IDH1 – Isocitrate dehydrogenase, Oryctolagus cuniculus [G1SI20]

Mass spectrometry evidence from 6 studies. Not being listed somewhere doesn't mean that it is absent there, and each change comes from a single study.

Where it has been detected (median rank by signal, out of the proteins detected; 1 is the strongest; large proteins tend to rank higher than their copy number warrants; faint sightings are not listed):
liver: #60 of 800 (3 studies, 57 to 160)
liver (Oryctolagus cuniculus with Rabbit haemorrhagic disease virus): #140 of 1200 (1 study)
heart left ventricle: #330 of 4300 (1 study)
seminal plasma: #190 of 460 (1 study)

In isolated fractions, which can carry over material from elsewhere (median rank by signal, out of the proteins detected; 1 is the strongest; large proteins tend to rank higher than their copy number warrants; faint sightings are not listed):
brain, extracellular vesicles: #250 of 1600 (1 study)